Vitis vinifera VIT_03s0038g01930, Peptidyl-prolyl cis-trans isomerase

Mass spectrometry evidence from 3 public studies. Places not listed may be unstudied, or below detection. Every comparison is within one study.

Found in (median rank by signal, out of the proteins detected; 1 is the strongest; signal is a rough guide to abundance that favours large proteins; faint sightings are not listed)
- berry skin (Vitis vinifera with Vitis labrusca)	#40 of 820 (1 study)
- berry skin	#56 of 1000 (1 study)
- berry skin (Vitis vinifera with Vitis berlandieri with Vitis riparia)	#160 of 1000 (1 study)
- berry mesocarp	#320 of 1400 (1 study)
- leaf petiole (Vitis vinifera with Grapevine red blotch virus)	#610 of 4000 (1 study)
- leaf petiole	#650 of 3900 (1 study)
- young leaf (Vitis vinifera with Grapevine red blotch virus)	#1500 of 2400 (1 study)
- young leaf	#1500 of 2400 (1 study)
- leaf	#1600 of 2300 (1 study)

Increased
- berry mesocarp of Niagara Rosada grapevine; veraison vs pre-veraison: 1.8-fold (n=3)
- berry mesocarp of Niagara Rosada grapevine; post-veraison vs pre-veraison: 2.4-fold (n=3)